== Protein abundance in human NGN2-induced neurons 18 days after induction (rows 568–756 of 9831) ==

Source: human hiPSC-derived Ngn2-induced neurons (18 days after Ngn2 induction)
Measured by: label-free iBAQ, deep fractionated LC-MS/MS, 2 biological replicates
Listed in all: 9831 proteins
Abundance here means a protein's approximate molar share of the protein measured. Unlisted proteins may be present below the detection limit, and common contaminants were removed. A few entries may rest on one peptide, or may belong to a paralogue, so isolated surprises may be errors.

symbol	accession	abundance (%)
DPP3	Q9NY33	0.027
RAB14	P61106	0.027
PRMT1	Q99873	0.027
CUL3	Q13618	0.027
DLST	P36957	0.027
NASP	P49321	0.026
SRSF7	Q16629	0.026
OGDH	Q02218	0.026
UBE2N	P61088	0.026
AKR1A1	P14550	0.026
ADH5	P11766	0.026
NAP1L4	Q99733	0.026
HSD17B4	P51659	0.026
RNH1	P13489	0.026
SNRPD3	P62318	0.026
PSMD6	Q15008	0.026
AFDN	P55196	0.026
CYCS	P99999	0.026
ARCN1	P48444	0.026
CXADR	P78310	0.026
RPL24	P83731	0.026
MTCH2	Q9Y6C9	0.026
MYL6	P60660	0.026
SHMT2	P34897	0.026
KARS1	Q15046	0.026
ATP6V0D1	P61421	0.026
CDC42	P60953	0.026
PSIP1	O75475	0.026
ACAT1	P24752	0.026
CYB5R3	P00387	0.026
BZW1	Q7L1Q6	0.025
CASK	O14936	0.025
AP2A2	O94973	0.025
RPL35A	P18077	0.025
PCMT1	P22061	0.025
RPL34	P49207	0.025
CTNNA1	P35221	0.025
ECHS1	P30084	0.025
DDX6	P26196	0.025
PSMB1	P20618	0.025
SAR1A	Q9NR31	0.025
RANBP2	P49792	0.025
NAPB	Q9H115	0.025
TOMM70	O94826	0.025
COPS4	Q9BT78	0.025
HSD17B10	Q99714	0.025
LONP1	P36776	0.025
IMPDH2	P12268	0.025
EPHX1	P07099	0.025
PRDX3	P30048	0.025
PSMA5	P28066	0.024
NAV1	Q8NEY1	0.024
INS-IGF2	F8WCM5	0.024
DNM1L	O00429	0.024
SNRPD2	P62316	0.024
CAD	P27708	0.024
CNP	P09543	0.024
PAICS	P22234	0.024
SYP	P08247	0.024
ACTN1	P12814	0.024
FDPS	P14324	0.024
GLOD4	Q9HC38	0.024
G6PD	P11413	0.024
KIF21B	O75037	0.024
SERBP1	Q8NC51	0.024
RPN2	P04844	0.024
PFKP	Q01813	0.024
DLAT	P10515	0.024
NARS1	O43776	0.024
TNPO1	Q92973	0.024
VAMP2	P63027	0.024
UPF1	Q92900	0.024
MARS1	P56192	0.024
SSBP1	Q04837	0.024
CACNA2D1	P54289	0.024
YBX3	P16989	0.024
H2AC6	Q93077	0.024
APEX1	P27695	0.024
EIF3E	P60228	0.024
LRRC40	Q9H9A6	0.024
EIF2S3	P41091	0.024
CNN3	Q15417	0.024
SLC3A2	P08195	0.024
PPA1	Q15181	0.024
CTPS1	P17812	0.024
SNAP25	P60880	0.023
PRKRA	O75569	0.023
IPO5	O00410	0.023
SV2A	Q7L0J3	0.023
SET	Q01105	0.023
SEPTIN2	Q15019	0.023
ATXN10	Q9UBB4	0.023
VAPB	O95292	0.023
CCAR2	Q8N163	0.023
DYNC1LI2	O43237	0.023
RAB3A	P20336	0.023
ENO3	P13929	0.023
SHTN1	A0MZ66	0.023
LARP1	Q6PKG0	0.023
FYN	P06241	0.023
NDUFS1	P28331	0.023
OTUB1	Q96FW1	0.023
SH3BGRL3	Q9H299	0.023
RAB2A	P61019	0.023
GSN	P06396	0.023
CTNNB1	P35222	0.023
CARS1	P49589	0.023
GDAP1L1	Q96MZ0	0.023
LMNA	P02545	0.023
CRIP2	P52943	0.023
ADAR	P55265	0.023
CDC42BPB	Q9Y5S2	0.022
SDHA	P31040	0.022
HSD17B12	Q53GQ0	0.022
NUP93	Q8N1F7	0.022
EML4	Q9HC35	0.022
SMARCA4	P51532	0.022
PDHB	P11177	0.022
SUMO3	P55854	0.022
MCM6	Q14566	0.022
MAP2K2	P36507	0.022
SOD2	P04179	0.022
PRKCE	Q02156	0.022
SRRT	Q9BXP5	0.022
FXR1	P51114	0.022
ARF4	P18085	0.022
SNRNP70	P08621	0.022
LSAMP	Q13449	0.022
QDPR	P09417	0.022
PSAT1	Q9Y617	0.022
PSMD8	P48556	0.022
HMGA1	P17096	0.022
AFG3L2	Q9Y4W6	0.022
FKBP1A	P62942	0.022
ATP6V1C1	P21283	0.022
ACADVL	P49748	0.022
RPL9	P32969	0.022
TPM4	P67936	0.022
TPT1	P13693	0.022
TLN2	Q9Y4G6	0.022
CYC1	P08574	0.022
DIP2B	Q9P265	0.021
SYT1	P21579	0.021
HNRNPA0	Q13151	0.021
COX5B	P10606	0.021
ATL1	Q8WXF7	0.021
CTNND1	O60716	0.021
MAD1L1	Q9Y6D9	0.021
PRPF19	Q9UMS4	0.021
STX12	Q86Y82	0.021
CAT	P04040	0.021
SF3B2	Q13435	0.021
BCAP31	P51572	0.021
CD59	P13987	0.021
CSTB	P04080	0.021
FBL	P22087	0.021
KIF1A	Q12756	0.021
SUCLG1	P53597	0.021
IQGAP1	P46940	0.021
XPNPEP1	Q9NQW7	0.021
PSPC1	Q8WXF1	0.021
CAPRIN1	Q14444	0.021
TPM1	P09493	0.021
NFASC	O94856	0.021
DCTN2	Q13561	0.021
PHYHIPL	Q96FC7	0.021
TOMM40	O96008	0.021
ALDH9A1	P49189	0.021
TMED10	P49755	0.021
HPCAL1	P37235	0.021
GOLIM4	O00461	0.021
HACD3	Q9P035	0.021
MYEF2	Q9P2K5	0.021
KIDINS220	Q9ULH0	0.021
PFAS	O15067	0.021
FSD1	Q9BTV5	0.02
H1-3	P16402	0.02
EEA1	Q15075	0.02
RPL28	P46779	0.02
EPB41	P11171	0.02
ACP1	P24666	0.02
GLS	O94925	0.02
STX7	O15400	0.02
GSTM2	P28161	0.02
CNOT1	A5YKK6	0.02
SUPT16H	Q9Y5B9	0.02
SRRM2	Q9UQ35	0.02
RPS10	P46783	0.02
MCM4	P33991	0.02